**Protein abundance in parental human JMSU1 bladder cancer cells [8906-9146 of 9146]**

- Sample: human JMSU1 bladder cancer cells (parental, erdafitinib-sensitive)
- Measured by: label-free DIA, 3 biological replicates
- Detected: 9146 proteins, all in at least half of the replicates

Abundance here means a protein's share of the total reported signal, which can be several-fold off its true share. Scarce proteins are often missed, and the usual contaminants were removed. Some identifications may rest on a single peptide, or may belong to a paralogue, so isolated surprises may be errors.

| Rank | Gene | Accession | Name | Amount (ppm) |
| --- | --- | --- | --- | --- |
| 8906 | BLOC1S6 | Q9UL45 | Biogenesis of lysosome-related organelles complex 1 subunit 6 | 2.3 |
| 8907 | NEGR1 | Q7Z3B1 | Neuronal growth regulator 1 | 2.3 |
| 8908 | RTL8A | Q9BWD3 | Retrotransposon Gag-like protein 8A | 2.3 |
| 8909 | KLHL25 | Q9H0H3 | Kelch-like protein 25 | 2.3 |
| 8910 | STK17B | O94768 | Serine/threonine-protein kinase 17B | 2.3 |
| 8911 | RTL10 | Q7L3V2 | Protein Bop | 2.3 |
| 8912 | CYB5D2 | Q8WUJ1 | Neuferricin | 2.3 |
| 8913 | AIG1 | Q9NVV5 | Androgen-induced gene 1 protein | 2.3 |
| 8914 | HMGA2 | P52926 | High mobility group protein HMGI-C | 2.3 |
| 8915 | DGKE | P52429 | Diacylglycerol kinase epsilon | 2.2 |
| 8916 | ZNF367 | Q7RTV3 | Zinc finger protein 367 | 2.2 |
| 8917 | PAG1 | Q9NWQ8 | Phosphoprotein associated with glycosphingolipid-enriched microdomains 1 | 2.2 |
| 8918 | ZFTA | C9JLR9 | Zinc finger translocation-associated protein | 2.2 |
| 8919 | COX6A1 | P12074 | Cytochrome c oxidase subunit 6A1, mitochondrial | 2.2 |
| 8920 | SYTL2 | Q9HCH5 | Synaptotagmin-like protein 2 | 2.2 |
| 8921 | LPAR2 | Q9HBW0 | Lysophosphatidic acid receptor 2 | 2.2 |
| 8922 | AMMECR1 | Q9Y4X0 | Nuclear protein AMMECR1 | 2.1 |
| 8923 | EVI2B | P34910 | Protein EVI2B | 2.1 |
| 8924 | RBM23 | Q86U06 | Probable RNA-binding protein 23 | 2.1 |
| 8925 | LETM2 | Q2VYF4 | LETM1 domain-containing protein LETM2, mitochondrial | 2.1 |
| 8926 | USP12 | O75317 | Ubiquitin carboxyl-terminal hydrolase 12 | 2.1 |
| 8927 | SH3GL2 | Q99962 | Endophilin-A1 | 2.1 |
| 8928 | MRPL52 | Q86TS9 | Large ribosomal subunit protein mL52 | 2.1 |
| 8929 | PRELID3B | Q9Y3B1 | PRELI domain containing protein 3B | 2.1 |
| 8930 | ACTG1 | P63261 | Actin, cytoplasmic 2 | 2.1 |
| 8931 | KBTBD8 | Q8NFY9 | Kelch repeat and BTB domain-containing protein 8 | 2.1 |
| 8932 | CDC25A | P30304 | M-phase inducer phosphatase 1 | 2.1 |
| 8933 | FAAP100 | Q0VG06 | Fanconi anemia core complex-associated protein 100 | 2.1 |
| 8934 | FBXW7 | Q969H0 | F-box/WD repeat-containing protein 7 | 2.1 |
| 8935 | MAOA | P21397 | Amine oxidase [flavin-containing] A | 2.1 |
| 8936 | TRIM35 | Q9UPQ4 | E3 ubiquitin-protein ligase TRIM35 | 2 |
| 8937 | SPIN4 | Q56A73 | Spindlin-4 | 2 |
| 8938 | DBP | Q10586 | D site-binding protein | 2 |
| 8939 | S100A6 | P06703 | Protein S100-A6 | 2 |
| 8940 | ESM1 | Q9NQ30 | Endothelial cell-specific molecule 1 | 2 |
| 8941 | L3MBTL1 | Q9Y468 | Lethal(3)malignant brain tumor-like protein 1 | 2 |
| 8942 | TMEM168 | Q9H0V1 | Transmembrane protein 168 | 2 |
| 8943 | MLPH | Q9BV36 | Melanophilin | 2 |
| 8944 | SVBP | Q8N300 | Small vasohibin-binding protein | 2 |
| 8945 | ITPR1 | Q14643 | Inositol 1,4,5-trisphosphate-gated calcium channel ITPR1 | 1.9 |
| 8946 | VGLL4 | Q14135 | Transcription cofactor vestigial-like protein 4 | 1.9 |
| 8947 | CPED1 | A4D0V7 | Cadherin-like and PC-esterase domain-containing protein 1 | 1.9 |
| 8948 | MFSD12 | Q6NUT3 | Major facilitator superfamily domain-containing protein 12 | 1.9 |
| 8949 | SH3GL3 | Q99963 | Endophilin-A3 | 1.9 |
| 8950 | ST6GALNAC4 | Q9H4F1 | Alpha-N-acetyl-neuraminyl-2,3-beta-galactosyl-1,3-N-acetyl-galactosaminide alpha-2,6-sialyltransferase | 1.8 |
| 8951 | NTNG1 | Q9Y2I2 | Netrin-G1 | 1.8 |
| 8952 | AHCYL2 | Q96HN2 | Adenosylhomocysteinase 3 | 1.8 |
| 8953 | CACNB3 | P54284 | Voltage-dependent L-type calcium channel subunit beta-3 | 1.8 |
| 8954 | CEP20 | Q96NB1 | Centrosomal protein 20 | 1.8 |
| 8955 | ADPRM | Q3LIE5 | Manganese-dependent ADP-ribose/CDP-alcohol diphosphatase | 1.8 |
| 8956 | MTARC1 | Q5VT66 | Mitochondrial amidoxime-reducing component 1 | 1.8 |
| 8957 | ELOVL2 | Q9NXB9 | Very long chain fatty acid elongase 2 | 1.8 |
| 8958 | PHAF1 | Q9BSU1 | Phagosome assembly factor 1 | 1.7 |
| 8959 | KLHL5 | Q96PQ7 | Kelch-like protein 5 | 1.7 |
| 8960 | UBALD1 | Q8TB05 | UBA-like domain-containing protein 1 | 1.7 |
| 8961 | SLC25A52/SLC25A51 | Q3SY17 | Mitochondrial nicotinamide adenine dinucleotide transporter SLC25A52 | 1.6 |
| 8962 | SERPINB9 | P50453 | Serpin B9 | 1.6 |
| 8963 | KDELR2 | P33947 | ER lumen protein-retaining receptor 2 | 1.6 |
| 8964 | AFG1L | Q8WV93 | AFG1-like ATPase | 1.6 |
| 8965 | UQCR11 | O14957 | Cytochrome b-c1 complex subunit 10 | 1.6 |
| 8966 | LITAF | Q99732 | Lipopolysaccharide-induced tumor necrosis factor-alpha factor | 1.5 |
| 8967 | CYFIP2 | Q96F07 | Cytoplasmic FMR1-interacting protein 2 | 1.5 |
| 8968 | PGAM4 | Q8N0Y7 | Probable phosphoglycerate mutase 4 | 1.5 |
| 8969 | NUDT7 | P0C024 | Peroxisomal coenzyme A diphosphatase NUDT7 | 1.5 |
| 8970 | OSBPL5 | Q9H0X9 | Oxysterol-binding protein-related protein 5 | 1.5 |
| 8971 | TEF | Q10587 | Thyrotroph embryonic factor | 1.5 |
| 8972 | FADD | Q13158 | FAS-associated death domain protein | 1.5 |
| 8973 | NOTCH2NLR | A0A096LNW5 | Notch homolog 2 N-terminal-like protein R | 1.5 |
| 8974 | ZNF597 | Q96LX8 | Zinc finger protein 597 | 1.5 |
| 8975 | CLSTN3 | Q9BQT9 | Calsyntenin-3 | 1.5 |
| 8976 | PPP2CA | P67775 | Serine/threonine-protein phosphatase 2A catalytic subunit alpha isoform | 1.5 |
| 8977 | PIDD1 | Q9HB75 | p53-induced death domain-containing protein 1 | 1.5 |
| 8978 | ZNF408 | Q9H9D4 | Zinc finger protein 408 | 1.4 |
| 8979 | EFNA5 | P52803 | Ephrin-A5 | 1.4 |
| 8980 | CCM2 | Q9BSQ5 | Cerebral cavernous malformations 2 protein | 1.4 |
| 8981 | SYDE2 | Q5VT97 | Rho GTPase-activating protein SYDE2 | 1.4 |
| 8982 | GFER | P55789 | FAD-linked sulfhydryl oxidase ALR | 1.4 |
| 8983 | DUSP14 | O95147 | Dual specificity protein phosphatase 14 | 1.4 |
| 8984 | RASSF4 | Q9H2L5 | Ras association domain-containing protein 4 | 1.4 |
| 8985 | PEMT | Q9UBM1 | Phosphatidylethanolamine N-methyltransferase | 1.4 |
| 8986 | C8orf58 | Q8NAV2 | Uncharacterized protein C8orf58 | 1.3 |
| 8987 | KISS1 | Q15726 | Metastasis-suppressor KiSS-1 | 1.3 |
| 8988 | SEMA6B | Q9H3T3 | Semaphorin-6B | 1.3 |
| 8989 | ZDHHC21 | Q8IVQ6 | Palmitoyltransferase ZDHHC21 | 1.3 |
| 8990 | MED7 | O43513 | Mediator of RNA polymerase II transcription subunit 7 | 1.3 |
| 8991 | RPP14 | O95059 | Ribonuclease P protein subunit p14 | 1.3 |
| 8992 | IL15RA | Q13261 | Interleukin-15 receptor subunit alpha | 1.3 |
| 8993 | ARFRP1 | Q13795 | ADP-ribosylation factor-related protein 1 | 1.3 |
| 8994 | GAGE7/GAGE12F/GAGE12G/… | O76087 | G antigen 7 | 1.2 |
| 8995 | ZNF302 | Q9NR11 | Zinc finger protein 302 | 1.2 |
| 8996 | IL13RA1 | P78552 | Interleukin-13 receptor subunit alpha-1 | 1.2 |
| 8997 | IL17RB | Q9NRM6 | Interleukin-17 receptor B | 1.2 |
| 8998 | HABP2 | Q14520 | Factor VII-activating protease | 1.2 |
| 8999 | INTU | Q9ULD6 | Protein inturned | 1.2 |
| 9000 | YIPF2 | Q9BWQ6 | Protein YIPF2 | 1.1 |
| 9001 | USP45 | Q70EL2 | Ubiquitin carboxyl-terminal hydrolase 45 | 1.1 |
| 9002 | GK5 | Q6ZS86 | Glycerol kinase 5 | 1.1 |
| 9003 | ZFP62 | Q8NB50 | Zinc finger protein 62 homolog | 1.1 |
| 9004 | PTOV1 | Q86YD1 | Prostate tumor-overexpressed gene 1 protein | 1.1 |
| 9005 | CASTOR2 | A6NHX0 | Cytosolic arginine sensor for mTORC1 subunit 2 | 1.1 |
| 9006 | EIF2AK1 | Q9BQI3 | Eukaryotic translation initiation factor 2-alpha kinase 1 | 1.1 |
| 9007 | CDKN2B | P42772 | Cyclin-dependent kinase 4 inhibitor B | 1.1 |
| 9008 | PCMTD1 | Q96MG8 | Protein-L-isoaspartate O-methyltransferase domain-containing protein 1 | 1.1 |
| 9009 | STYXL1 | Q9Y6J8 | Serine/threonine/tyrosine-interacting-like protein 1 | 1 |
| 9010 | FUOM | A2VDF0 | Fucose mutarotase | 1 |
| 9011 | RGPD1/RGPD2 | P0DJD0 | RANBP2-like and GRIP domain-containing protein 1 | 1 |
| 9012 | MAPKAPK5 | Q8IW41 | MAP kinase-activated protein kinase 5 | 1 |
| 9013 | RCE1 | Q9Y256 | CAAX prenyl protease 2 | 1 |
| 9014 | ZC3H12A | Q5D1E8 | Endoribonuclease ZC3H12A | 0.99 |
| 9015 | PHYKPL | Q8IUZ5 | 5-phosphohydroxy-L-lysine phospho-lyase | 0.98 |
| 9016 | EPOP | A6NHQ4 | Elongin BC and Polycomb repressive complex 2-associated protein | 0.97 |
| 9017 | FAM199X | Q6PEV8 | Protein FAM199X | 0.96 |
| 9018 | TMEFF2 | Q9UIK5 | Tomoregulin-2 | 0.96 |
| 9019 | ARL4D | P49703 | ADP-ribosylation factor-like protein 4D | 0.96 |
| 9020 | COX8A | P10176 | Cytochrome c oxidase subunit 8A, mitochondrial | 0.95 |
| 9021 | CEP57L1 | Q8IYX8 | Centrosomal protein CEP57L1 | 0.95 |
| 9022 | CCSAP | Q6IQ19 | Centriole, cilia and spindle-associated protein | 0.94 |
| 9023 | BMP1 | P13497 | Bone morphogenetic protein 1 | 0.92 |
| 9024 | ABHD14A | Q9BUJ0 | Protein ABHD14A | 0.92 |
| 9025 | MAP6D1 | Q9H9H5 | MAP6 domain-containing protein 1 | 0.91 |
| 9026 | RNF121 | Q9H920 | E3 ubiquitin ligase RNF121 | 0.91 |
| 9027 | GLRX | P35754 | Glutaredoxin-1 | 0.89 |
| 9028 | JMJD8 | Q96S16 | JmjC domain-containing protein 8 | 0.87 |
| 9029 | TFCP2L1 | Q9NZI6 | Transcription factor CP2-like protein 1 | 0.87 |
| 9030 | G2E3 | Q7L622 | G2/M phase-specific E3 ubiquitin-protein ligase | 0.85 |
| 9031 | TCF19 | Q9Y242 | Transcription factor 19 | 0.85 |
| 9032 | MTURN | Q8N3F0 | Maturin | 0.85 |
| 9033 | SLC35D2 | Q76EJ3 | Nucleotide sugar transporter SLC35D2 | 0.82 |
| 9034 | ARHGEF6 | Q15052 | Rho guanine nucleotide exchange factor 6 | 0.81 |
| 9035 | JMJD7 | P0C870 | Bifunctional peptidase and (3S)-lysyl hydroxylase JMJD7 | 0.81 |
| 9036 | TNIP2 | Q8NFZ5 | TNFAIP3-interacting protein 2 | 0.79 |
| 9037 | AK7 | Q96M32 | Adenylate kinase 7 | 0.78 |
| 9038 | UHMK1 | Q8TAS1 | Serine/threonine-protein kinase Kist | 0.77 |
| 9039 | COQ2 | Q96H96 | 4-hydroxybenzoate polyprenyltransferase, mitochondrial | 0.77 |
| 9040 | RAD9A | Q99638 | Cell cycle checkpoint control protein RAD9A | 0.76 |
| 9041 | SMDT1 | Q9H4I9 | Essential MCU regulator, mitochondrial | 0.73 |
| 9042 | ARRDC3 | Q96B67 | Arrestin domain-containing protein 3 | 0.71 |
| 9043 | CREG1 | O75629 | Protein CREG1 | 0.69 |
| 9044 | RAB3D | O95716 | Ras-related protein Rab-3D | 0.69 |
| 9045 | RTL8C | A6ZKI3 | Retrotransposon Gag-like protein 8C | 0.68 |
| 9046 | SNTB1 | Q13884 | Beta-1-syntrophin | 0.68 |
| 9047 | RGS14 | O43566 | Regulator of G-protein signaling 14 | 0.67 |
| 9048 | ZNF419 | Q96HQ0 | Zinc finger protein 419 | 0.65 |
| 9049 | KLF2 | Q9Y5W3 | Krueppel-like factor 2 | 0.63 |
| 9050 | MSL3B | P0C860 | MSL complex subunit 3B | 0.63 |
| 9051 | INPP1 | P49441 | Inositol polyphosphate 1-phosphatase | 0.63 |
| 9052 | POC1B | Q8TC44 | POC1 centriolar protein homolog B | 0.63 |
| 9053 | STARD5 | Q9NSY2 | StAR-related lipid transfer protein 5 | 0.62 |
| 9054 | LEPROT | O15243 | Leptin receptor gene-related protein | 0.59 |
| 9055 | DZIP1L | Q8IYY4 | Cilium assembly protein DZIP1L | 0.58 |
| 9056 | OGFOD2 | Q6N063 | 2-oxoglutarate and iron-dependent oxygenase domain-containing protein 2 | 0.58 |
| 9057 | GPR180 | Q86V85 | Integral membrane protein GPR180 | 0.57 |
| 9058 | DNAL4 | O96015 | Dynein axonemal light chain 4 | 0.56 |
| 9059 | PLA2G12A | Q9BZM1 | Group XIIA secretory phospholipase A2 | 0.55 |
| 9060 | HDHD2 | Q9H0R4 | Haloacid dehalogenase-like hydrolase domain-containing protein 2 | 0.55 |
| 9061 | DEAF1 | O75398 | Deformed epidermal autoregulatory factor 1 homolog | 0.53 |
| 9062 | MTHFD2L | Q9H903 | Bifunctional methylenetetrahydrofolate dehydrogenase/cyclohydrolase 2, mitochondrial | 0.51 |
| 9063 | ANKS6 | Q68DC2 | Ankyrin repeat and SAM domain-containing protein 6 | 0.5 |
| 9064 | ZNF707 | Q96C28 | Zinc finger protein 707 | 0.49 |
| 9065 | EPN3 | Q9H201 | Epsin-3 | 0.49 |
| 9066 | IGFBP7 | Q16270 | Insulin-like growth factor-binding protein 7 | 0.48 |
| 9067 | TATDN3 | Q17R31 | Deoxyribonuclease TATDN3 | 0.47 |
| 9068 | RECK | O95980 | Reversion-inducing cysteine-rich protein with Kazal motifs | 0.46 |
| 9069 | VMP1 | Q96GC9 | Vacuole membrane protein 1 | 0.46 |
| 9070 | ARV1 | Q9H2C2 | Protein ARV1 | 0.46 |
| 9071 | TSPAN31 | Q12999 | Tetraspanin-31 | 0.46 |
| 9072 | LHFPL6 | Q9Y693 | LHFPL tetraspan subfamily member 6 protein | 0.45 |
| 9073 | TRDMT1 | O14717 | tRNA (cytosine(38)-C(5))-methyltransferase | 0.44 |
| 9074 | LRRC28 | Q86X40 | Leucine-rich repeat-containing protein 28 | 0.44 |
| 9075 | EVA1B | Q9NVM1 | Protein eva-1 homolog B | 0.43 |
| 9076 | LYRM1 | O43325 | LYR motif-containing protein 1 | 0.42 |
| 9077 | CREM | Q03060 | cAMP-responsive element modulator | 0.41 |
| 9078 | YAF2 | Q8IY57 | YY1-associated factor 2 | 0.41 |
| 9079 | MGST3 | O14880 | Glutathione S-transferase 3, mitochondrial | 0.41 |
| 9080 | CRISPLD1 | Q9H336 | Cysteine-rich secretory protein LCCL domain-containing 1 | 0.41 |
| 9081 | ARHGEF10L | Q9HCE6 | Rho guanine nucleotide exchange factor 10-like protein | 0.37 |
| 9082 | ACOT8 | O14734 | Acyl-coenzyme A thioesterase 8 | 0.37 |
| 9083 | ASB3 | Q9Y575 | Ankyrin repeat and SOCS box protein 3 | 0.36 |
| 9084 | N4BP2L2 | Q92802 | NEDD4-binding protein 2-like 2 | 0.35 |
| 9085 | ATP10D | Q9P241 | Phospholipid-transporting ATPase VD | 0.33 |
| 9086 | TGIF2 | Q9GZN2 | Homeobox protein TGIF2 | 0.32 |
| 9087 | CREBRF | Q8IUR6 | CREB3 regulatory factor | 0.31 |
| 9088 | CYP4V2 | Q6ZWL3 | Cytochrome P450 4V2 | 0.31 |
| 9089 | KCTD6 | Q8NC69 | BTB/POZ domain-containing protein KCTD6 | 0.3 |
| 9090 | TNFRSF12A | Q9NP84 | Tumor necrosis factor receptor superfamily member 12A | 0.29 |
| 9091 | LYPD3 | O95274 | Ly6/PLAUR domain-containing protein 3 | 0.29 |
| 9092 | NMES1 | Q9C002 | Normal mucosa of esophagus-specific gene 1 protein | 0.28 |
| 9093 | EFEMP1 | Q12805 | EGF-containing fibulin-like extracellular matrix protein 1 | 0.28 |
| 9094 | GSTA3 | Q16772 | Glutathione S-transferase A3 | 0.27 |
| 9095 | RAB17 | Q9H0T7 | Ras-related protein Rab-17 | 0.26 |
| 9096 | KIF24 | Q5T7B8 | Kinesin-like protein KIF24 | 0.25 |
| 9097 | SERPINI1 | Q99574 | Neuroserpin | 0.25 |
| 9098 | LRP11 | Q86VZ4 | Low-density lipoprotein receptor-related protein 11 | 0.23 |
| 9099 | RNFT1 | Q5M7Z0 | E3 ubiquitin-protein ligase RNFT1 | 0.23 |
| 9100 | FBXL4 | Q9UKA2 | F-box/LRR-repeat protein 4 | 0.21 |
| 9101 | UBE2W | Q96B02 | Ubiquitin-conjugating enzyme E2 W | 0.21 |
| 9102 | MARCHF3 | Q86UD3 | E3 ubiquitin-protein ligase MARCHF3 | 0.2 |
| 9103 | LAPTM4B | Q86VI4 | Lysosomal-associated transmembrane protein 4B | 0.2 |
| 9104 | EFS | O43281 | Embryonal Fyn-associated substrate | 0.2 |
| 9105 | CT47C1 | A0A0U1RQG5 | Cancer/testis antigen family 47 member C1 | 0.19 |
| 9106 | ZNF35 | P13682 | Zinc finger protein 35 | 0.19 |
| 9107 | ARID5A | Q03989 | AT-rich interactive domain-containing protein 5A | 0.18 |
| 9108 | MMGT1 | Q8N4V1 | ER membrane protein complex subunit 5 | 0.17 |
| 9109 | ITPKC | Q96DU7 | Inositol-trisphosphate 3-kinase C | 0.17 |
| 9110 | PIGL | Q9Y2B2 | N-acetylglucosaminyl-phosphatidylinositol de-N-acetylase | 0.17 |
| 9111 | ANAPC11 | Q9NYG5 | Anaphase-promoting complex subunit 11 | 0.16 |
| 9112 | PGPEP1 | Q9NXJ5 | Pyroglutamyl-peptidase 1 | 0.16 |
| 9113 | PRELID3A | Q96N28 | PRELI domain containing protein 3A | 0.16 |
| 9114 | SUV39H2 | Q9H5I1 | Histone-lysine N-methyltransferase SUV39H2 | 0.13 |
| 9115 | TNNC1 | P63316 | Troponin C, slow skeletal and cardiac muscles | 0.12 |
| 9116 | HOXD8 | P13378 | Homeobox protein Hox-D8 | 0.12 |
| 9117 | MAL2 | Q969L2 | Protein MAL2 | 0.12 |
| 9118 | UBXN2A | P68543 | UBX domain-containing protein 2A | 0.11 |
| 9119 | DPY19L3 | Q6ZPD9 | Protein C-mannosyl-transferase DPY19L3 | 0.11 |
| 9120 | MT1HL1/MT1H | P0DM35 | Metallothionein 1H-like protein 1 | 0.11 |
| 9121 | ZNF180 | Q9UJW8 | Zinc finger protein 180 | 0.11 |
| 9122 | FAM53B | Q14153 | Protein FAM53B | 0.11 |
| 9123 | MT1L | Q93083 | Metallothionein-1L | 0.092 |
| 9124 | NEK8 | Q86SG6 | Serine/threonine-protein kinase Nek8 | 0.089 |
| 9125 | MDM2 | Q00987 | E3 ubiquitin-protein ligase Mdm2 | 0.088 |
| 9126 | IER5 | Q5VY09 | Immediate early response gene 5 protein | 0.082 |
| 9127 | IFI6 | P09912 | Interferon alpha-inducible protein 6 | 0.081 |
| 9128 | PLA2G6 | O60733 | 85/88 kDa calcium-independent phospholipase A2 | 0.079 |
| 9129 | TTBK2 | Q6IQ55 | Tau-tubulin kinase 2 | 0.074 |
| 9130 | DPAGT1 | Q9H3H5 | UDP-N-acetylglucosamine--dolichyl-phosphate N-acetylglucosaminephosphotransferase | 0.071 |
| 9131 | ZNF189 | O75820 | Zinc finger protein 189 | 0.065 |
| 9132 | POLR1H | Q9P1U0 | DNA-directed RNA polymerase I subunit RPA12 | 0.063 |
| 9133 | ENTPD7 | Q9NQZ7 | Ectonucleoside triphosphate diphosphohydrolase 7 | 0.061 |
| 9134 | IGFBP2 | P18065 | Insulin-like growth factor-binding protein 2 | 0.06 |
| 9135 | FAM210B | Q96KR6 | Protein FAM210B, mitochondrial | 0.055 |
| 9136 | SMAD9 | O15198 | Mothers against decapentaplegic homolog 9 | 0.047 |
| 9137 | PXMP2 | Q9NR77 | Peroxisomal membrane protein 2 | 0.046 |
| 9138 | TNIK | Q9UKE5 | TRAF2 and NCK-interacting protein kinase | 0.045 |
| 9139 | ATMIN | O43313 | ATM interactor | 0.045 |
| 9140 | MT1F | P04733 | Metallothionein-1F | 0.038 |
| 9141 | MT1X | P80297 | Metallothionein-1X | 0.037 |
| 9142 | ZNF805 | Q5CZA5 | Zinc finger protein 805 | 0.036 |
| 9143 | ZBTB25 | P24278 | Zinc finger and BTB domain-containing protein 25 | 0.026 |
| 9144 | RTN4RL2 | Q86UN3 | Reticulon-4 receptor-like 2 | 0.023 |
| 9145 | FBXL17 | Q9UF56 | F-box/LRR-repeat protein 17 | 0.021 |
| 9146 | ZSCAN12 | O43309 | Zinc finger and SCAN domain-containing protein 12 | 0.02 |